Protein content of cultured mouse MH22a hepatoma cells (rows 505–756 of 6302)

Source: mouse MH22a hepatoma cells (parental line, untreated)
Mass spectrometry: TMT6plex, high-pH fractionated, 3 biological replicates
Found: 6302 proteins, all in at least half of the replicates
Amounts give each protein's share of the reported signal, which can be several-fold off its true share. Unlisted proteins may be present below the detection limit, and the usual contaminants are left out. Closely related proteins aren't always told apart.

Arcn1 (Coatomer subunit delta): 0.043%; Ankrd17 (Ankyrin repeat domain-containing protein 17): 0.043%; Psma7 (Proteasome subunit alpha type): 0.043%; Rpl18a (Large ribosomal subunit protein eL20): 0.043%; Psmb2 (Proteasome subunit beta type-2): 0.043%; Tacc3 (Transforming acidic coiled-coil-containing protein 3): 0.043%; Ipo9 (Importin-9): 0.043%; Tomm70 (Mitochondrial import receptor subunit TOM70): 0.043%; Srsf1 (Serine/arginine-rich-splicing factor 1): 0.043%; E9Q070 (60S acidic ribosomal protein P0): 0.043%; Suclg2 (Succinate--CoA ligase [GDP-forming] subunit beta, mitochondrial): 0.043%; Baiap2l1 (BAR/IMD domain-containing adapter protein 2-like 1): 0.043%; Vdac1 (Non-selective voltage-gated ion channel VDAC1): 0.043%; Nrdc (Nardilysin): 0.043%; Kars (Lysine--tRNA ligase): 0.043%; Psmc1 (26S proteasome regulatory subunit 4): 0.043%; Nono (Non-POU domain-containing octamer-binding protein): 0.042%; Snx2 (Sorting nexin-2): 0.042%; Set (Protein SET): 0.042%; Pnn (Pinin): 0.042%; Glg1 (Golgi apparatus protein 1): 0.042%; Arhgef2 (Rho guanine nucleotide exchange factor 2): 0.042%; Sfpq (Splicing factor, proline- and glutamine-rich): 0.042%; Dhx30 (Putative ATP-dependent RNA helicase DHX30): 0.042%; Flii (Protein flightless-1 homolog): 0.042%; Eif5 (Eukaryotic translation initiation factor 5): 0.042%; Rsl1d1 (Ribosomal L1 domain-containing protein 1): 0.042%; Eps8l2 (Epidermal growth factor receptor kinase substrate 8-like protein 2): 0.042%.
Ccar1 (Cell division cycle and apoptosis regulator protein 1): 0.042%; Ssrp1 (FACT complex subunit SSRP1): 0.042%; Hnrnpf (Heterogeneous nuclear ribonucleoprotein F): 0.042%; Ppm1g (Protein phosphatase 1G): 0.042%; Btaf1 (Protein Btaf1): 0.042%; Tbl3 (Transducin beta-like protein 3): 0.042%; Hnrnpdl (Heterogeneous nuclear ribonucleoprotein D-like): 0.042%; Slc4a1ap (Protein Slc4a1ap): 0.042%; Acad9 (Complex I assembly factor ACAD9, mitochondrial): 0.042%; Capn1 (Calpain-1 catalytic subunit): 0.042%; Usp4 (Ubiquitin carboxyl-terminal hydrolase 4): 0.041%; Bzw1 (Basic leucine zipper and W2 domain-containing protein 1): 0.041%; Eif2s1 (Eukaryotic translation initiation factor 2 subunit 1): 0.041%; Mylk (Myosin light chain kinase, smooth muscle): 0.041%; Thop1 (Thimet oligopeptidase): 0.041%; Usp5 (Ubiquitin carboxyl-terminal hydrolase 5): 0.041%; Hnrnpul2 (Heterogeneous nuclear ribonucleoprotein U-like protein 2): 0.041%; Eif2s3x (Eukaryotic translation initiation factor 2 subunit 3, X-linked): 0.041%; Ncapd2 (Condensin complex subunit 1): 0.041%; Htatsf1 (17S U2 SnRNP complex component HTATSF1): 0.041%; Ap3b1 (AP-3 complex subunit beta-1): 0.041%; Safb (Scaffold attachment factor B1): 0.041%; Copg1 (Coatomer subunit gamma-1): 0.041%; E9QAZ2 (Ribosomal protein L15): 0.041%; Dnajc2 (DnaJ homolog subfamily C member 2): 0.041%; Igf2bp2 (Insulin-like growth factor 2 mRNA-binding protein 2): 0.041%; Oga (Protein O-GlcNAcase): 0.041%; Hdgfl2 (Hepatoma-derived growth factor-related protein 2): 0.041%.
Mta2 (Metastasis-associated protein MTA2): 0.041%; Mthfd1l (Monofunctional C1-tetrahydrofolate synthase, mitochondrial): 0.041%; Fermt2 (Fermitin family homolog 2): 0.041%; Hsph1 (Heat shock protein 105 kDa): 0.041%; Scaf11 (Protein Scaf11): 0.041%; Adss (Adenylosuccinate synthetase isozyme 2): 0.041%; Exosc10 (Exosome complex component 10): 0.041%; Pcnt (Pericentrin): 0.041%; Myo18a (Myo18a protein): 0.04%; Ywhag (14-3-3 protein gamma): 0.04%; Prdx4 (Peroxiredoxin-4): 0.04%; Ganab (Neutral alpha-glucosidase AB): 0.04%; Agl (Protein Agl): 0.04%; Prkdc (DNA-dependent protein kinase catalytic subunit): 0.04%; Rps11 (Small ribosomal subunit protein uS17): 0.04%; Rps18 (Small ribosomal subunit protein uS13): 0.04%; Ascc3 (Activating signal cointegrator 1 complex subunit 3): 0.04%; Lima1 (LIM domain and actin-binding protein 1): 0.04%; Rpn2 (Dolichyl-diphosphooligosaccharide--protein glycosyltransferase subunit 2): 0.04%; Rpsa (Small ribosomal subunit protein uS2): 0.04%; Rbm15 (RNA-binding protein 15): 0.04%; Ddx17 (DEAD (Asp-Glu-Ala-Asp) box polypeptide 17, isoform CRA_a): 0.04%; Fxr1 (RNA-binding protein FXR1): 0.04%; Myo9b (Unconventional myosin-IXb): 0.04%; Usp7 (Ubiquitin carboxyl-terminal hydrolase 7): 0.04%; Srpra (Signal recognition particle receptor subunit alpha): 0.04%; Myo10 (Unconventional myosin-X): 0.04%; Psmd13 (26S proteasome non-ATPase regulatory subunit 13): 0.04%.
Rtcb (RNA-splicing ligase RtcB homolog): 0.04%; Rps23 (Small ribosomal subunit protein uS12): 0.039%; Ctnnb1 (Catenin beta-1): 0.039%; Psme4 (Proteasome activator complex subunit 4): 0.039%; Ipo4 (Importin-4): 0.039%; Hadhb (Trifunctional enzyme subunit beta, mitochondrial): 0.039%; Dhfr (Dihydrofolate reductase): 0.039%; Esf1 (ESF1 homolog): 0.039%; Pals2 (Protein PALS2): 0.039%; Dnm2 (Dynamin-2): 0.039%; Polr2b (DNA-directed RNA polymerase II subunit RPB2): 0.039%; Clasp1 (CLIP-associating protein 1): 0.039%; Lap3 (Cytosol aminopeptidase): 0.039%; Ubr5 (E3 ubiquitin-protein ligase UBR5): 0.039%; Ruvbl2 (RuvB-like helicase): 0.039%; Clasp2 (CLIP-associating protein 2): 0.039%; Unc45a (Protein unc-45 homolog A): 0.039%; Ncam1 (Neural cell adhesion molecule 1): 0.039%; Bcap31 (B-cell receptor-associated protein 31): 0.039%; Xpnpep1 (X-prolyl aminopeptidase (Aminopeptidase P) 1, soluble, isoform CRA_b): 0.039%; Ncapg (Protein Ncapg): 0.039%; Exoc2 (Exocyst complex component 2): 0.039%; Map1s (Microtubule-associated protein 1S): 0.039%; Usp24 (Ubiquitin carboxyl-terminal hydrolase 24): 0.039%; Lyar (Cell growth-regulating nucleolar protein): 0.038%; Dlg1 (Disks large homolog 1): 0.038%; Cwc22 (Pre-mRNA-splicing factor CWC22 homolog): 0.038%; Ndufa9 (NADH dehydrogenase [ubiquinone] 1 alpha subcomplex subunit 9, mitochondrial): 0.038%.
Irs2 (Insulin receptor substrate 2): 0.038%; Caprin1 (Caprin-1): 0.038%; U2surp (U2 snRNP-associated SURP motif-containing protein): 0.038%; Hspa14 (Heat shock 70 kDa protein 14): 0.038%; Chd8 (Chromodomain-helicase-DNA-binding protein 8): 0.038%; Dlgap5 (Disks large-associated protein 5): 0.038%; Eif3h (Eukaryotic translation initiation factor 3 subunit H): 0.038%; Rabgap1 (Rab GTPase-activating protein 1): 0.038%; Rock1 (Rho-associated protein kinase 1): 0.038%; Epha2 (Ephrin type-A receptor 2): 0.038%; Cenpe (Centromere-associated protein E): 0.038%; Bms1 (BMS1 homolog, ribosome assembly protein (Yeast)): 0.038%; Psmc4 (26S proteasome regulatory subunit 6B): 0.038%; Prdx6 (Peroxiredoxin-6): 0.038%; M6pr (Cation-dependent mannose-6-phosphate receptor): 0.038%; Park7 (Parkinson disease protein 7 homolog): 0.038%; Cul3 (Cullin-3): 0.038%; Aldh18a1 (Delta-1-pyrroline-5-carboxylate synthase): 0.038%; Pcbp1 (Poly(rC)-binding protein 1): 0.038%; Ube4b (Ubiquitin conjugation factor E4 B): 0.038%; Shmt1 (Serine hydroxymethyltransferase): 0.038%; Idh1 (Isocitrate dehydrogenase [NADP] cytoplasmic): 0.038%; Mtdh (Protein LYRIC): 0.037%; Myo5a (Unconventional myosin-Va): 0.037%; Pik3c2a (Phosphatidylinositol 4-phosphate 3-kinase C2 domain-containing subunit alpha): 0.037%; Sympk (Symplekin): 0.037%; Aifm1 (Apoptosis-inducing factor 1, mitochondrial): 0.037%; Hcfc1 (Host cell factor 1): 0.037%.
Psmd5 (26S proteasome non-ATPase regulatory subunit 5): 0.037%; Clint1 (Clathrin interactor 1): 0.037%; Eif3g (Eukaryotic translation initiation factor 3 subunit G): 0.037%; Eif4a3 (Eukaryotic initiation factor 4A-III): 0.037%; Sipa1l1 (Signal-induced proliferation-associated 1-like protein 1): 0.037%; F6SVV1 (Protein Gm9493): 0.037%; Psmc2 (26S proteasome regulatory subunit 7): 0.037%; Nup50 (Nuclear pore complex protein Nup50): 0.037%; Nckap1 (Nck-associated protein 1): 0.037%; Cdk11b (Cyclin-dependent kinase 11B): 0.037%; Ugp2 (UTP--glucose-1-phosphate uridylyltransferase): 0.037%; Rpl7a (Large ribosomal subunit protein eL8): 0.037%; Nup133 (Nuclear pore complex protein Nup133): 0.037%; Luc7l3 (Luc7-like protein 3): 0.037%; Gak (Cyclin-G-associated kinase): 0.037%; Trnt1 (CCA tRNA nucleotidyltransferase 1, mitochondrial): 0.036%; Myo6 (Unconventional myosin-VI): 0.036%; Lmnb2 (Lamin-B2): 0.036%; Mat2a (S-adenosylmethionine synthase isoform type-2): 0.036%; Ipo5 (Importin-5): 0.036%; Zc3h11a (Zinc finger CCCH domain-containing protein 11A): 0.036%; Chaf1a (Chromatin assembly factor 1 subunit A): 0.036%; Aimp2 (Aminoacyl tRNA synthase complex-interacting multifunctional protein 2): 0.036%; Tpx2 (Targeting protein for Xklp2): 0.036%; Adnp (Activity-dependent neuroprotector homeobox protein): 0.036%; Tnks1bp1 (182 kDa tankyrase-1-binding protein): 0.036%; Atp5f1 (ATP synthase F(0) complex subunit B1, mitochondrial): 0.036%; Ahctf1 (Protein ELYS): 0.036%.
Efl1 (Elongation factor-like GTPase 1): 0.036%; Lman1 (Protein ERGIC-53): 0.036%; Gusb (Beta-glucuronidase): 0.036%; Pcna (Proliferating cell nuclear antigen): 0.036%; Stag2 (Cohesin subunit SA-2): 0.036%; Samm50 (Sorting and assembly machinery component 50 homolog): 0.036%; Eif3m (Eukaryotic translation initiation factor 3 subunit M): 0.036%; Ap2a2 (AP-2 complex subunit alpha-2): 0.036%; Gfm1 (Elongation factor G, mitochondrial): 0.036%; Utp6 (U3 small nucleolar RNA-associated protein 6 homolog): 0.036%; Wdr3 (WD repeat-containing protein 3): 0.036%; Golga3 (Golgin subfamily A member 3): 0.036%; Ppp2r2a (Serine/threonine-protein phosphatase 2A 55 kDa regulatory subunit B): 0.036%; Supt5h (Transcription elongation factor SPT5): 0.036%; Ruvbl1 (RuvB-like 1): 0.036%; Tnpo3 (Transportin-3): 0.035%; Hspe1 (10 kDa heat shock protein, mitochondrial): 0.035%; Dido1 (Death-inducer obliterator 1): 0.035%; Rab10 (Ras-related protein Rab-10): 0.035%; Pls3 (Plastin-3): 0.035%; Wwc2 (Protein WWC2): 0.035%; Itgb1 (Integrin beta-1): 0.035%; Emc1 (ER membrane protein complex subunit 1): 0.035%; Tbcb (Tubulin-folding cofactor B): 0.035%; Ube3a (Ubiquitin-protein ligase E3A): 0.035%; Psma1 (Proteasome subunit alpha type): 0.035%; Rbm19 (Probable RNA-binding protein 19): 0.035%; Gapvd1 (GTPase-activating protein and VPS9 domain-containing protein 1): 0.035%.
Nup107 (Nuclear pore complex protein Nup107): 0.035%; Itgav (Integrin alpha-V): 0.035%; Sept7 (Septin-7): 0.035%; Abcf2 (ATP-binding cassette sub-family F member 2): 0.035%; Snx6 (Sorting nexin-6): 0.035%; Eif3b (Eukaryotic translation initiation factor 3 subunit B): 0.035%; Kat7 (Histone acetyltransferase KAT7): 0.035%; Heatr5b (HEAT repeat-containing protein 5B): 0.035%; Ctps1 (CTP synthase 1): 0.035%; Smarca4 (Transcription activator BRG1): 0.035%; Wbp11 (WW domain-binding protein 11): 0.035%; Adk (Adenosine kinase): 0.035%; Eif3i (Eukaryotic translation initiation factor 3 subunit I): 0.035%; Diaph1 (Protein diaphanous homolog 1): 0.035%; Rsf1 (Protein Rsf1): 0.035%; Rpa1 (Replication protein A 70 kDa DNA-binding subunit): 0.035%; Anln (Anillin): 0.035%; Rpl34 (Large ribosomal subunit protein eL34): 0.034%; Ptpn6 (Tyrosine-protein phosphatase non-receptor type 6): 0.034%; Golga2 (Golgin subfamily A member 2): 0.034%; Smc5 (Structural maintenance of chromosomes protein 5): 0.034%; Ube2m (NEDD8-conjugating enzyme Ubc12): 0.034%; Pfkm (ATP-dependent 6-phosphofructokinase, muscle type): 0.034%; Kif23 (Kinesin-like protein KIF23): 0.034%; Cryz (Quinone oxidoreductase): 0.034%; Rictor (Rapamycin-insensitive companion of mTOR): 0.034%; Umps (Uridine 5'-monophosphate synthase): 0.034%; Uqcrc2 (Cytochrome b-c1 complex subunit 2, mitochondrial): 0.034%.
Plaa (Phospholipase A-2-activating protein): 0.034%; Eef1b (Elongation factor 1-beta): 0.034%; Cast (Calpastatin): 0.034%; Hadh (Hydroxyacyl-coenzyme A dehydrogenase, mitochondrial): 0.034%; Krt7 (Keratin, type II cytoskeletal 7): 0.034%; Lasp1 (LIM and SH3 domain protein 1): 0.034%; Rab11b (Ras-related protein Rab-11B): 0.034%; Anxa4 (Annexin A4): 0.034%; Arfgap3 (ADP-ribosylation factor GTPase-activating protein 3): 0.034%; Usp47 (Ubiquitin carboxyl-terminal hydrolase 47): 0.034%; Ncaph (Condensin complex subunit 2): 0.034%; Rps6 (Small ribosomal subunit protein eS6): 0.034%; D3YVN7 (Elongation factor Tu): 0.034%; Rrp9 (U3 small nucleolar RNA-interacting protein 2): 0.033%; Sart3 (Spliceosome associated factor 3, U4/U6 recycling protein): 0.033%; Rbpj (Recombining binding protein suppressor of hairless): 0.033%; Cd2ap (CD2-associated protein): 0.033%; Atxn10 (Ataxin-10): 0.033%; Myo1b (Unconventional myosin-Ib): 0.033%; Tpm3 (Tropomyosin alpha-3 chain): 0.033%; Gfpt1 (Glutamine--fructose-6-phosphate aminotransferase [isomerizing] 1): 0.033%; Etfb (Electron transfer flavoprotein subunit beta): 0.033%; Idh2 (Isocitrate dehydrogenase [NADP], mitochondrial): 0.033%; Nup88 (Nuclear pore complex protein Nup88): 0.033%; Rbm3 (MCG116386, isoform CRA_a): 0.033%; Zw10 (Centromere/kinetochore protein zw10 homolog): 0.033%; Rfc4 (Replication factor C subunit 4): 0.033%; Rps10 (Small ribosomal subunit protein eS10): 0.033%.